**Xenopus tropicalis gyg1, Glycogenin**

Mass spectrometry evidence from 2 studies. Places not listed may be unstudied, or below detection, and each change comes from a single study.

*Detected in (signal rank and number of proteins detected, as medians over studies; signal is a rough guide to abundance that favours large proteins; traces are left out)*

• embryo	#110 of 1900 (1 study)
• back skin	#490 of 2100 (1 study)
• toe tip	#820 of 2300 (1 study)
• toe tip with claw	#1100 of 2100 (1 study)

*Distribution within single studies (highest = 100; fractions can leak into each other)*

• back skin 100, toe tip 36, toe tip with claw 22

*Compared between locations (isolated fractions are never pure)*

• Xenopus tropicalis | clawless outer toe tips vs back skin | 2.4x lower (n=3)
• Xenopus tropicalis | clawed inner toe tips vs back skin | 4.3x lower (n=3)